Title: Oryza sativa PHYB (Phytochrome B)

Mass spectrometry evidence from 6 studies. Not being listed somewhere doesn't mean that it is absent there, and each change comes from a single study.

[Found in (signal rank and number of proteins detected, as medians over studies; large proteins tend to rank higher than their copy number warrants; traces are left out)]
  leaf; rank 1800 of 6200 (5 studies, 430 to 4100)
  seedling; rank 2000 of 4200 (1 study)
  leaf (Oryza sativa with Magnaporthe oryzae); rank 1500 of 2300 (1 study)
  seed; rank 3700 of 6000 (1 study)